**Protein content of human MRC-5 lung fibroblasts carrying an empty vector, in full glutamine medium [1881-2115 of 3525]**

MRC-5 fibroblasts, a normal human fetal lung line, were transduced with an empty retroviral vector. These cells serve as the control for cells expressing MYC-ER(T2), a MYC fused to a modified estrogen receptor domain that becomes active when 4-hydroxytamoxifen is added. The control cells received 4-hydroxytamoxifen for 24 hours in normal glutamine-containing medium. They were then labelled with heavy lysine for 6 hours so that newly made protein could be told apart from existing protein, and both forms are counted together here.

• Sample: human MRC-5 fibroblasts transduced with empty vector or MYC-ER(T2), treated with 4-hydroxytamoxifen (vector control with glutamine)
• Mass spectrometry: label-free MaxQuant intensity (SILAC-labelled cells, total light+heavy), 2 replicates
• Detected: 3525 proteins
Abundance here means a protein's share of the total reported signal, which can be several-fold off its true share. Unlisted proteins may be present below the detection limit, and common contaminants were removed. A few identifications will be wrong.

| rank | gene | accession | protein name | amount (ppm) | seen in |
| --- | --- | --- | --- | --- | --- |
| 1881 | FNDC3B | Q53EP0 | Fibronectin type III domain-containing protein 3B | 23 | 2/2 |
| 1882 | LMAN1 | P49257 | Protein ERGIC-53 | 23 | 2/2 |
| 1883 | NCEH1 | Q6PIU2 | Neutral cholesterol ester hydrolase 1 | 23 | 2/2 |
| 1884 | SERP2/SERP1 | Q8N6R1 | Stress-associated endoplasmic reticulum protein 2 | 23 | 2/2 |
| 1885 | GCLM | P48507 | Glutamate--cysteine ligase regulatory subunit | 23 | 2/2 |
| 1886 | NTMT1 | Q9BV86 | N-terminal Xaa-Pro-Lys N-methyltransferase 1 | 22 | 2/2 |
| 1887 | PPP2R5C | Q13362 | Serine/threonine-protein phosphatase 2A 56 kDa regulatory subunit gamma isoform | 22 | 2/2 |
| 1888 | SRSF7 | Q16629 | Serine/arginine-rich splicing factor 7 | 22 | 2/2 |
| 1889 | NOL9 | Q5SY16 | Polynucleotide 5'-hydroxyl-kinase NOL9 | 22 | 2/2 |
| 1890 | ARHGEF7 | Q14155 | Rho guanine nucleotide exchange factor 7 | 22 | 2/2 |
| 1891 | PPT1 | P50897 | Palmitoyl-protein thioesterase 1 | 22 | 2/2 |
| 1892 | SNX4 | O95219 | Sorting nexin-4 | 22 | 2/2 |
| 1893 | KIF15 | Q9NS87 | Kinesin-like protein KIF15 | 22 | 2/2 |
| 1894 | FAM136A | Q96C01 | Protein FAM136A | 22 | 2/2 |
| 1895 | DR1 | Q01658 | Protein Dr1 | 22 | 2/2 |
| 1896 | NUP88 | Q99567 | Nuclear pore complex protein Nup88 | 22 | 2/2 |
| 1897 | ERLIN1 | O75477 | Erlin-1 | 22 | 2/2 |
| 1898 | DNAJC5 | Q9H3Z4 | DnaJ homolog subfamily C member 5 | 22 | 2/2 |
| 1899 | SERPINB1 | P30740 | Leukocyte elastase inhibitor | 22 | 2/2 |
| 1900 | EPG5 | Q9HCE0 | Ectopic P granules protein 5 homolog | 22 | 2/2 |
| 1901 | DIS3 | Q9Y2L1 | Exosome complex exonuclease RRP44 | 22 | 2/2 |
| 1902 | CIP2A | Q8TCG1 | Protein CIP2A | 22 | 2/2 |
| 1903 | DUT | P33316 | Deoxyuridine 5'-triphosphate nucleotidohydrolase, mitochondrial | 22 | 2/2 |
| 1904 | PDS5A | Q29RF7 | Sister chromatid cohesion protein PDS5 homolog A | 22 | 2/2 |
| 1905 | TP53BP2 | Q13625 | Apoptosis-stimulating of p53 protein 2 | 22 | 2/2 |
| 1906 | SFRP1 | Q8N474 | Secreted frizzled-related protein 1 | 22 | 2/2 |
| 1907 | STING1 | Q86WV6 | Stimulator of interferon genes protein | 22 | 2/2 |
| 1908 | VPS25 | Q9BRG1 | Vacuolar protein-sorting-associated protein 25 | 22 | 2/2 |
| 1909 | SRI | P30626 | Sorcin | 22 | 2/2 |
| 1910 | UBR7 | Q8N806 | Putative E3 ubiquitin-protein ligase UBR7 | 22 | 2/2 |
| 1911 | MCRIP1 | C9JLW8 | Mapk-regulated corepressor-interacting protein 1 | 22 | 2/2 |
| 1912 | CRK | P46108 | Adapter molecule crk | 22 | 2/2 |
| 1913 | CBL | P22681 | E3 ubiquitin-protein ligase CBL | 21 | 2/2 |
| 1914 | PGAM5 | Q96HS1 | Serine/threonine-protein phosphatase PGAM5, mitochondrial | 21 | 2/2 |
| 1915 | ABR | Q12979 | Active breakpoint cluster region-related protein | 21 | 2/2 |
| 1916 | P4HA2 | O15460 | Prolyl 4-hydroxylase subunit alpha-2 | 21 | 2/2 |
| 1917 | FRYL | O94915 | Protein furry homolog-like | 21 | 1/2 |
| 1918 | CERS2 | Q96G23 | Ceramide synthase 2 | 21 | 2/2 |
| 1919 | BCAS2 | O75934 | Pre-mRNA-splicing factor SPF27 | 21 | 2/2 |
| 1920 | TIMM13 | Q9Y5L4 | Mitochondrial import inner membrane translocase subunit Tim13 | 21 | 1/2 |
| 1921 | UBE2S | Q16763 | Ubiquitin-conjugating enzyme E2 S | 21 | 2/2 |
| 1922 | PLD3 | Q8IV08 | 5'-3' exonuclease PLD3 | 21 | 2/2 |
| 1923 | PPIL3 | Q9H2H8 | Peptidyl-prolyl cis-trans isomerase-like 3 | 21 | 2/2 |
| 1924 | EIF2D | P41214 | Eukaryotic translation initiation factor 2D | 21 | 2/2 |
| 1925 | FAF1 | Q9UNN5 | FAS-associated factor 1 | 21 | 2/2 |
| 1926 | VPS35L | Q7Z3J2 | VPS35 endosomal protein-sorting factor-like | 21 | 2/2 |
| 1927 | TBL2 | Q9Y4P3 | Transducin beta-like protein 2 | 21 | 2/2 |
| 1928 | NDUFB9 | Q9Y6M9 | NADH dehydrogenase [ubiquinone] 1 beta subcomplex subunit 9 | 21 | 2/2 |
| 1929 | ATAD2 | Q6PL18 | ATPase family AAA domain-containing protein 2 | 21 | 2/2 |
| 1930 | SRPK1 | Q96SB4 | SRSF protein kinase 1 | 21 | 2/2 |
| 1931 | S100A16 | Q96FQ6 | Protein S100-A16 | 21 | 2/2 |
| 1932 | HAT1 | O14929 | Histone acetyltransferase type B catalytic subunit | 21 | 2/2 |
| 1933 | NDC80 | O14777 | Kinetochore protein NDC80 homolog | 21 | 2/2 |
| 1934 | GNE | Q9Y223 | Bifunctional UDP-N-acetylglucosamine 2-epimerase/N-acetylmannosamine kinase | 21 | 2/2 |
| 1935 | XRCC4 | Q13426 | DNA repair protein XRCC4 | 21 | 2/2 |
| 1936 | DSG2 | Q14126 | Desmoglein-2 | 21 | 2/2 |
| 1937 | RPL7L1 | Q6DKI1 | Ribosomal protein uL30-like | 21 | 2/2 |
| 1938 | MYO9B | Q13459 | Unconventional myosin-IXb | 21 | 2/2 |
| 1939 | YME1L1 | Q96TA2 | ATP-dependent zinc metalloprotease YME1L1 | 21 | 2/2 |
| 1940 | ARFGAP2 | Q8N6H7 | ADP-ribosylation factor GTPase-activating protein 2 | 21 | 2/2 |
| 1941 | ATG4B | Q9Y4P1 | Cysteine protease ATG4B | 21 | 2/2 |
| 1942 | GLB1 | P16278 | Beta-galactosidase | 21 | 2/2 |
| 1943 | UBE3C | Q15386 | Ubiquitin-protein ligase E3C | 21 | 2/2 |
| 1944 | MICAL1 | Q8TDZ2 | [F-actin]-monooxygenase MICAL1 | 21 | 2/2 |
| 1945 | FAF2 | Q96CS3 | FAS-associated factor 2 | 21 | 2/2 |
| 1946 | SUN2 | Q9UH99 | SUN domain-containing protein 2 | 21 | 2/2 |
| 1947 | CD47 | Q08722 | Leukocyte surface antigen CD47 | 21 | 1/2 |
| 1948 | ARFGEF1 | Q9Y6D6 | Brefeldin A-inhibited guanine nucleotide-exchange protein 1 | 20 | 2/2 |
| 1949 | STAT6 | P42226 | Signal transducer and activator of transcription 6 | 20 | 2/2 |
| 1950 | CCDC124 | Q96CT7 | Coiled-coil domain-containing protein 124 | 20 | 2/2 |
| 1951 | ZRANB2 | O95218 | Zinc finger Ran-binding domain-containing protein 2 | 20 | 2/2 |
| 1952 | TSC22D1 | Q15714 | TSC22 domain family protein 1 | 20 | 2/2 |
| 1953 | RMDN1 | Q96DB5 | Regulator of microtubule dynamics protein 1 | 20 | 2/2 |
| 1954 | GRPEL1 | Q9HAV7 | GrpE protein homolog 1, mitochondrial | 20 | 2/2 |
| 1955 | FHIP2A | Q5W0V3 | FHF complex subunit HOOK interacting protein 2A | 20 | 2/2 |
| 1956 | ABCC1 | P33527 | Multidrug resistance-associated protein 1 | 20 | 2/2 |
| 1957 | RIMOC1 | A6NDU8 | RAB7A-interacting MON1-CCZ1 complex subunit 1 | 20 | 2/2 |
| 1958 | CPSF7 | Q8N684 | Cleavage and polyadenylation specificity factor subunit 7 | 20 | 1/2 |
| 1959 | CDH6 | P55285 | Cadherin-6 | 20 | 2/2 |
| 1960 | ARMCX3 | Q9UH62 | Armadillo repeat-containing X-linked protein 3 | 20 | 2/2 |
| 1961 | RRAS | P10301 | Ras-related protein R-Ras | 20 | 1/2 |
| 1962 | FAM107B | Q9H098 | Protein FAM107B | 20 | 2/2 |
| 1963 | PLCG1 | P19174 | 1-phosphatidylinositol 4,5-bisphosphate phosphodiesterase gamma-1 | 20 | 2/2 |
| 1964 | QDPR | P09417 | Dihydropteridine reductase | 20 | 2/2 |
| 1965 | AFG2A | Q8NB90 | ATPase family gene 2 protein homolog A | 20 | 2/2 |
| 1966 | LTV1 | Q96GA3 | Protein LTV1 homolog | 20 | 2/2 |
| 1967 | SEPTIN8 | Q92599 | Septin-8 | 20 | 2/2 |
| 1968 | DDX54 | Q8TDD1 | ATP-dependent RNA helicase DDX54 | 20 | 2/2 |
| 1969 | EFL1 | Q7Z2Z2 | Elongation factor-like GTPase 1 | 20 | 2/2 |
| 1970 | SNTB2 | Q13425 | Beta-2-syntrophin | 20 | 2/2 |
| 1971 | TAOK3 | Q9H2K8 | Serine/threonine-protein kinase TAO3 | 20 | 2/2 |
| 1972 | FSTL1 | Q12841 | Follistatin-related protein 1 | 20 | 2/2 |
| 1973 | STX5 | Q13190 | Syntaxin-5 | 20 | 2/2 |
| 1974 | IST1 | P53990 | IST1 homolog | 20 | 2/2 |
| 1975 | COMMD6 | Q7Z4G1 | COMM domain-containing protein 6 | 20 | 2/2 |
| 1976 | FOXP1 | Q9H334 | Forkhead box protein P1 | 20 | 2/2 |
| 1977 | STK10 | O94804 | Serine/threonine-protein kinase 10 | 20 | 2/2 |
| 1978 | MAN2B1 | O00754 | Lysosomal alpha-mannosidase | 20 | 2/2 |
| 1979 | LYPLA1 | O75608 | Acyl-protein thioesterase 1 | 20 | 2/2 |
| 1980 | GLRX | P35754 | Glutaredoxin-1 | 20 | 1/2 |
| 1981 | DENR | O43583 | Density-regulated protein | 19 | 2/2 |
| 1982 | ADO | Q96SZ5 | 2-aminoethanethiol dioxygenase | 19 | 1/2 |
| 1983 | GNG10 | P50151 | Guanine nucleotide-binding protein G(I)/G(S)/G(O) subunit gamma-10 | 19 | 2/2 |
| 1984 | TRNT1 | Q96Q11 | CCA tRNA nucleotidyltransferase 1, mitochondrial | 19 | 2/2 |
| 1985 | CYB5R1 | Q9UHQ9 | NADH-cytochrome b5 reductase 1 | 19 | 2/2 |
| 1986 | HYPK | Q9NX55 | Huntingtin-interacting protein K | 19 | 2/2 |
| 1987 | CTR9 | Q6PD62 | RNA polymerase-associated protein CTR9 homolog | 19 | 2/2 |
| 1988 | SAMD9 | Q5K651 | Sterile alpha motif domain-containing protein 9 | 19 | 2/2 |
| 1989 | DCP1A | Q9NPI6 | mRNA-decapping enzyme 1A | 19 | 2/2 |
| 1990 | ZCCHC8 | Q6NZY4 | Zinc finger CCHC domain-containing protein 8 | 19 | 2/2 |
| 1991 | POLR2B | P30876 | DNA-directed RNA polymerase II subunit RPB2 | 19 | 2/2 |
| 1992 | DOCK10 | Q96BY6 | Dedicator of cytokinesis protein 10 | 19 | 2/2 |
| 1993 | MYO1E | Q12965 | Unconventional myosin-Ie | 19 | 2/2 |
| 1994 | EPHB2/EPHB1 | P29323 | Ephrin type-B receptor 2 | 19 | 2/2 |
| 1995 | TRPV2 | Q9Y5S1 | Transient receptor potential cation channel subfamily V member 2 | 19 | 2/2 |
| 1996 | CTBP2 | P56545 | C-terminal-binding protein 2 | 19 | 2/2 |
| 1997 | MRE11 | P49959 | Double-strand break repair protein MRE11 | 19 | 2/2 |
| 1998 | GSTK1 | Q9Y2Q3 | Glutathione S-transferase kappa 1 | 19 | 2/2 |
| 1999 | FLOT1 | O75955 | Flotillin-1 | 19 | 2/2 |
| 2000 | RRP9 | O43818 | U3 small nucleolar RNA-interacting protein 2 | 19 | 2/2 |
| 2001 | WDR18 | Q9BV38 | WD repeat-containing protein 18 | 19 | 1/2 |
| 2002 | ACP1 | P24666 | Low molecular weight phosphotyrosine protein phosphatase | 19 | 2/2 |
| 2003 | PSME4 | Q14997 | Proteasome activator complex subunit 4 | 19 | 2/2 |
| 2004 | TBL1XR1 | Q9BZK7 | F-box-like/WD repeat-containing protein TBL1XR1 | 19 | 2/2 |
| 2005 | TRMT61A | Q96FX7 | tRNA (adenine(58)-N(1))-methyltransferase catalytic subunit TRMT61A | 19 | 2/2 |
| 2006 | SNX8 | Q9Y5X2 | Sorting nexin-8 | 19 | 2/2 |
| 2007 | HSPA2 | P54652 | Heat shock-related 70 kDa protein 2 | 19 | 1/2 |
| 2008 | CASP6 | P55212 | Caspase-6 | 19 | 1/2 |
| 2009 | PPIP5K2 | O43314 | Inositol hexakisphosphate and diphosphoinositol-pentakisphosphate kinase 2 | 19 | 2/2 |
| 2010 | PUM1 | Q14671 | Pumilio homolog 1 | 19 | 2/2 |
| 2011 | NSRP1 | Q9H0G5 | Nuclear speckle splicing regulatory protein 1 | 19 | 2/2 |
| 2012 | NKRF | O15226 | NF-kappa-B-repressing factor | 19 | 2/2 |
| 2013 | STK3 | Q13188 | Serine/threonine-protein kinase 3 | 19 | 2/2 |
| 2014 | RAB11FIP5 | Q9BXF6 | Rab11 family-interacting protein 5 | 19 | 2/2 |
| 2015 | UBXN1 | Q04323 | UBX domain-containing protein 1 | 19 | 1/2 |
| 2016 | MAP3K4 | Q9Y6R4 | Mitogen-activated protein kinase kinase kinase 4 | 19 | 2/2 |
| 2017 | UBE2O | Q9C0C9 | (E3-independent) E2 ubiquitin-conjugating enzyme | 19 | 2/2 |
| 2018 | ACOT9 | Q9Y305 | Acyl-coenzyme A thioesterase 9, mitochondrial | 19 | 2/2 |
| 2019 | FAM114A2 | Q9NRY5 | Protein FAM114A2 | 19 | 2/2 |
| 2020 | AFAP1 | Q8N556 | Actin filament-associated protein 1 | 19 | 2/2 |
| 2021 | FKBP15 | Q5T1M5 | FK506-binding protein 15 | 19 | 2/2 |
| 2022 | HOMER3 | Q9NSC5 | Homer protein homolog 3 | 19 | 2/2 |
| 2023 | AFDN | P55196 | Afadin | 19 | 2/2 |
| 2024 | KCTD12 | Q96CX2 | BTB/POZ domain-containing protein KCTD12 | 19 | 1/2 |
| 2025 | FHL1 | Q13642 | Four and a half LIM domains protein 1 | 19 | 2/2 |
| 2026 | NR3C1 | P04150 | Glucocorticoid receptor | 19 | 2/2 |
| 2027 | ITGA5 | P08648 | Integrin alpha-5 | 19 | 2/2 |
| 2028 | LSM7 | Q9UK45 | U6 snRNA-associated Sm-like protein LSm7 | 19 | 1/2 |
| 2029 | PRIM2 | P49643 | DNA primase large subunit | 19 | 2/2 |
| 2030 | NT5C3A | Q9H0P0 | Cytosolic 5'-nucleotidase 3A | 19 | 2/2 |
| 2031 | ECI2 | O75521 | Enoyl-CoA delta isomerase 2 | 18 | 2/2 |
| 2032 | RRP1B | Q14684 | Ribosomal RNA processing protein 1 homolog B | 18 | 2/2 |
| 2033 | UBE2E2/UBE2E3 | Q96LR5 | Ubiquitin-conjugating enzyme E2 E2 | 18 | 1/2 |
| 2034 | NUDCD1 | Q96RS6 | NudC domain-containing protein 1 | 18 | 2/2 |
| 2035 | WDR36 | Q8NI36 | WD repeat-containing protein 36 | 18 | 2/2 |
| 2036 | UROD | P06132 | Uroporphyrinogen decarboxylase | 18 | 2/2 |
| 2037 | MTMR9 | Q96QG7 | Myotubularin-related protein 9 | 18 | 2/2 |
| 2038 | PLRG1 | O43660 | Pleiotropic regulator 1 | 18 | 2/2 |
| 2039 | ARL2BP | Q9Y2Y0 | ADP-ribosylation factor-like protein 2-binding protein | 18 | 2/2 |
| 2040 | GGCT | O75223 | Gamma-glutamylcyclotransferase | 18 | 2/2 |
| 2041 | PPA2 | Q9H2U2 | Inorganic pyrophosphatase 2, mitochondrial | 18 | 2/2 |
| 2042 | MAPRE2 | Q15555 | Microtubule-associated protein RP/EB family member 2 | 18 | 2/2 |
| 2043 | ANAPC7 | Q9UJX3 | Anaphase-promoting complex subunit 7 | 18 | 2/2 |
| 2044 | FGF2 | P09038 | Fibroblast growth factor 2 | 18 | 2/2 |
| 2045 | SMU1 | Q2TAY7 | WD40 repeat-containing protein SMU1 | 18 | 1/2 |
| 2046 | SAMHD1 | Q9Y3Z3 | Deoxynucleoside triphosphate triphosphohydrolase SAMHD1 | 18 | 1/2 |
| 2047 | KIFC1 | Q9BW19 | Kinesin-like protein KIFC1 | 18 | 2/2 |
| 2048 | CTTNBP2NL | Q9P2B4 | CTTNBP2 N-terminal-like protein | 18 | 2/2 |
| 2049 | NAA40 | Q86UY6 | N-alpha-acetyltransferase 40 | 18 | 2/2 |
| 2050 | UTP18 | Q9Y5J1 | U3 small nucleolar RNA-associated protein 18 homolog | 18 | 2/2 |
| 2051 | RAB23 | Q9ULC3 | Ras-related protein Rab-23 | 18 | 1/2 |
| 2052 | NNT | Q13423 | NAD(P) transhydrogenase, mitochondrial | 18 | 2/2 |
| 2053 | CSNK1E | P49674 | Casein kinase I isoform epsilon | 18 | 2/2 |
| 2054 | SMARCA1 | P28370 | SWI/SNF-related matrix-associated actin-dependent regulator of chromatin subfamily A member 1 | 18 | 2/2 |
| 2055 | LSM5 | Q9Y4Y9 | U6 snRNA-associated Sm-like protein LSm5 | 18 | 2/2 |
| 2056 | CNBP | P62633 | CCHC-type zinc finger nucleic acid binding protein | 18 | 2/2 |
| 2057 | CALCOCO2 | Q13137 | Calcium-binding and coiled-coil domain-containing protein 2 | 18 | 2/2 |
| 2058 | HMGN1 | P05114 | Non-histone chromosomal protein HMG-14 | 18 | 2/2 |
| 2059 | CDC40 | O60508 | Pre-mRNA-processing factor 17 | 18 | 2/2 |
| 2060 | RAP1A | P62834 | Ras-related protein Rap-1A | 18 | 1/2 |
| 2061 | TMBIM6 | P55061 | Bax inhibitor 1 | 18 | 2/2 |
| 2062 | INPP1 | P49441 | Inositol polyphosphate 1-phosphatase | 18 | 2/2 |
| 2063 | ZC3H4 | Q9UPT8 | Zinc finger CCCH domain-containing protein 4 | 18 | 2/2 |
| 2064 | WDR11 | Q9BZH6 | WD repeat-containing protein 11 | 18 | 2/2 |
| 2065 | CRYBG1 | Q9Y4K1 | Beta/gamma crystallin domain-containing protein 1 | 18 | 2/2 |
| 2066 | HSD17B11 | Q8NBQ5 | Estradiol 17-beta-dehydrogenase 11 | 18 | 2/2 |
| 2067 | CEBPZ | Q03701 | CCAAT/enhancer-binding protein zeta | 18 | 2/2 |
| 2068 | SEC61A1 | P61619 | Protein transport protein Sec61 subunit alpha isoform 1 | 17 | 1/2 |
| 2069 | SNRPD3 | P62318 | Small nuclear ribonucleoprotein Sm D3 | 17 | 2/2 |
| 2070 | DIAPH3 | Q9NSV4 | Protein diaphanous homolog 3 | 17 | 2/2 |
| 2071 | AGK | Q53H12 | Acylglycerol kinase, mitochondrial | 17 | 2/2 |
| 2072 | PHLDB1 | Q86UU1 | Pleckstrin homology-like domain family B member 1 | 17 | 2/2 |
| 2073 | BLVRB | P30043 | Flavin reductase (NADPH) | 17 | 2/2 |
| 2074 | SCRN1 | Q12765 | Secernin-1 | 17 | 2/2 |
| 2075 | GSK3B | P49841 | Glycogen synthase kinase-3 beta | 17 | 2/2 |
| 2076 | PACS1 | Q6VY07 | Phosphofurin acidic cluster sorting protein 1 | 17 | 2/2 |
| 2077 | SPC25 | Q9HBM1 | Kinetochore protein Spc25 | 17 | 2/2 |
| 2078 | UQCRC2 | P22695 | Cytochrome b-c1 complex subunit 2, mitochondrial | 17 | 2/2 |
| 2079 | CBR3 | O75828 | Carbonyl reductase [NADPH] 3 | 17 | 2/2 |
| 2080 | BAIAP2 | Q9UQB8 | BAR/IMD domain-containing adapter protein 2 | 17 | 2/2 |
| 2081 | NELFB | Q8WX92 | Negative elongation factor B | 17 | 2/2 |
| 2082 | GNL3L | Q9NVN8 | Guanine nucleotide-binding protein-like 3-like protein | 17 | 1/2 |
| 2083 | DHX30 | Q7L2E3 | ATP-dependent RNA helicase DHX30 | 17 | 2/2 |
| 2084 | SURF4 | O15260 | Surfeit locus protein 4 | 17 | 2/2 |
| 2085 | CASP2 | P42575 | Caspase-2 | 17 | 2/2 |
| 2086 | CREB1 | P16220 | Cyclic AMP-responsive element-binding protein 1 | 17 | 2/2 |
| 2087 | TEX10 | Q9NXF1 | Testis-expressed protein 10 | 17 | 2/2 |
| 2088 | LSM14A | Q8ND56 | Protein LSM14 homolog A | 17 | 2/2 |
| 2089 | SPAG5 | Q96R06 | Sperm-associated antigen 5 | 17 | 2/2 |
| 2090 | RPAP3 | Q9H6T3 | RNA polymerase II-associated protein 3 | 17 | 2/2 |
| 2091 | PSMG3 | Q9BT73 | Proteasome assembly chaperone 3 | 17 | 2/2 |
| 2092 | RBX1 | P62877 | E3 ubiquitin-protein ligase RBX1 | 17 | 2/2 |
| 2093 | CHMP3 | Q9Y3E7 | Charged multivesicular body protein 3 | 17 | 1/2 |
| 2094 | EIF4A2 | Q14240 | Eukaryotic initiation factor 4A-II | 17 | 1/2 |
| 2095 | MPDZ | O75970 | Multiple PDZ domain protein | 17 | 1/2 |
| 2096 | ATP11C | Q8NB49 | Phospholipid-transporting ATPase IG | 17 | 1/2 |
| 2097 | LPCAT1 | Q8NF37 | Lysophosphatidylcholine acyltransferase 1 | 17 | 2/2 |
| 2098 | PRKAA1 | Q13131 | 5'-AMP-activated protein kinase catalytic subunit alpha-1 | 17 | 2/2 |
| 2099 | LTN1 | O94822 | E3 ubiquitin-protein ligase listerin | 17 | 2/2 |
| 2100 | APEH | P13798 | Acylamino-acid-releasing enzyme | 17 | 2/2 |
| 2101 | DGKA | P23743 | Diacylglycerol kinase alpha | 17 | 2/2 |
| 2102 | SLC25A15 | Q9Y619 | Mitochondrial ornithine transporter 1 | 17 | 1/2 |
| 2103 | GLIPR2 | Q9H4G4 | Golgi-associated plant pathogenesis-related protein 1 | 16 | 2/2 |
| 2104 | FLOT2 | Q14254 | Flotillin-2 | 16 | 2/2 |
| 2105 | LIG1 | P18858 | DNA ligase 1 | 16 | 2/2 |
| 2106 | IKBKG | Q9Y6K9 | NF-kappa-B essential modulator | 16 | 2/2 |
| 2107 | FHOD1 | Q9Y613 | FH1/FH2 domain-containing protein 1 | 16 | 2/2 |
| 2108 | CIAPIN1 | Q6FI81 | Anamorsin | 16 | 2/2 |
| 2109 | LMAN2 | Q12907 | Vesicular integral-membrane protein VIP36 | 16 | 2/2 |
| 2110 | VIRMA | Q69YN4 | Protein virilizer homolog | 16 | 2/2 |
| 2111 | GRIPAP1 | Q4V328 | GRIP1-associated protein 1 | 16 | 2/2 |
| 2112 | RPRD1B | Q9NQG5 | Regulation of nuclear pre-mRNA domain-containing protein 1B | 16 | 1/2 |
| 2113 | TRIM33 | Q9UPN9 | E3 ubiquitin-protein ligase TRIM33 | 16 | 1/2 |
| 2114 | NMD3 | Q96D46 | 60S ribosomal export protein NMD3 | 16 | 2/2 |
| 2115 | VPS4A | Q9UN37 | Vacuolar protein sorting-associated protein 4A | 16 | 2/2 |